Title: Emc1, ER membrane protein complex subunit 1 in Rattus norvegicus [D4A994]

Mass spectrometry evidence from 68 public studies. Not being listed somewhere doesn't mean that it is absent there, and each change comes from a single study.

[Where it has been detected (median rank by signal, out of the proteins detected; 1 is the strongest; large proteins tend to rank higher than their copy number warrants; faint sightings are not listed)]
• biotube graft | no. 220 of 1600 (1 study)
• oligodendrocyte precursor cells | no. 640 of 3400 (1 study)
• RCS cells | no. 660 of 3400 (1 study)
• neurointermediate lobe of pituitary | no. 1000 of 7400 (2 studies, 1000 to 1100)
• primitive heart tube | no. 1100 of 7100 (1 study)
• R28 cells | no. 850 of 4200 (1 study)
• INS-1E cells | no. 1100 of 6300 (2 studies)
• heart primordium | no. 1200 of 7200 (1 study)
• prostate | no. 870 of 3900 (1 study)
• cardiomyocyte-neuron co-culture | no. 740 of 2500 (1 study)
• cardiac fibroblasts | no. 850 of 2800 (1 study)
• astrocytes | no. 990 of 3700 (1 study)
• cardiomyocytes | no. 1000 of 4000 (3 studies, 920 to 2300)
• NR8383 cells | no. 1400 of 6000 (1 study)
• PC12 cells | no. 1100 of 3600 (1 study)
• frontal cortex | no. 1500 of 6700 (1 study)
• right atrium | no. 1400 of 5700 (1 study)
• left atrium | no. 1400 of 5600 (1 study)
• medial prefrontal cortex | no. 1300 of 4500 (1 study)
• submandibular gland | no. 1400 of 4700 (1 study)
• blood | no. 760 of 1400 (1 study)
• left ventricle | no. 1500 of 5400 (1 study)
• liver | no. 1300 of 3600 (8 studies, middle half 1300 to 1400)
• kidney | no. 1700 of 6200 (4 studies, 1300 to 2200)
• kidney tubules | no. 1700 of 5900 (1 study)
• glomerulus | no. 1700 of 6200 (1 study)
• cultured neuronal cells | no. 1900 of 6300 (1 study)
• INS-1 cells | no. 1700 of 5000 (1 study)
• right ventricle | no. 1800 of 5300 (1 study)
• cortical neurons | no. 1400 of 3300 (2 studies, 1400 to 1500)
• Sertoli cells | no. 1700 of 4400 (1 study)
• atrial cardiomyocytes | no. 1700 of 4400 (1 study)
• lung | no. 2300 of 7600 (2 studies, 2100 to 2400)
• heart left ventricle | no. 1600 of 3600 (2 studies, 1200 to 2000)
• spinal cord | no. 2200 of 6700 (2 studies, 1100 to 3200)
• primary hepatocytes | no. 1300 of 2200 (1 study)
• ovary | no. 1300 of 2400 (1 study)
• skeletal muscle | no. 1600 of 3400 (1 study)
• medial amygdala | no. 1800 of 4500 (1 study)
• cerebral cortex | no. 1700 of 3900 (1 study)
• trigeminal ganglion | no. 1900 of 4800 (1 study)
• hippocampus | no. 1900 of 4800 (7 studies, 1300 to 2500)
• bone marrow mesenchymal stromal cells | no. 2400 of 7300 (1 study)
• cerebellum molecular layer | no. 2200 of 5100 (1 study)
• heart | no. 2100 of 4600 (5 studies, 1100 to 2900)
• cerebellar white matter | no. 2300 of 4900 (1 study)
• neocortex | no. 1900 of 3300 (1 study)
• nucleus accumbens | no. 2700 of 5900 (2 studies, 1600 to 3900)
• thymus | no. 2200 of 3800 (1 study)
• brain | no. 2100 of 3300 (3 studies, 1600 to 2500)
• testis | no. 2500 of 4400 (2 studies, 1800 to 3200)
• spermatocytes | no. 2700 of 4300 (1 study)

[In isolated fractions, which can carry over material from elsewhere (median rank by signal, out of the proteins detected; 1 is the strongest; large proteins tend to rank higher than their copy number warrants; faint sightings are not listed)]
• L6 myoblasts, membranes | no. 180 of 6200 (1 study)
• INS-1E cells, membranes | no. 480 of 9300 (1 study)
• cortical neurons, cell surface | no. 150 of 830 (1 study)
• frontal cortex, synaptosomes | no. 990 of 6700 (1 study)
• hippocampus, synaptoneurosomes | no. 870 of 3800 (1 study)
• liver, microsomes | no. 1000 of 5400 (1 study)
• INS-1E cells, nucleus | no. 1700 of 9300 (1 study)

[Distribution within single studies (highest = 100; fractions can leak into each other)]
• skeletal muscle 100, kidney 77, lung 58, testis 41
• fractions of INS-1E cells: membranes 100, whole 37, nucleus 27

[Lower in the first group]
• membrane-enriched fraction of rat L6 myoblast cell line differentiated into myotubes | 7-day myotubes vs undifferentiated myoblasts | 1.4-fold (n=3)

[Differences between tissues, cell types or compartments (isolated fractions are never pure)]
• Rattus norvegicus INS-1E cells | membrane fraction vs total lysate | 2.1-fold higher (n=3)
• Rattus norvegicus | testis vs kidney | 1.8-fold lower (n=4)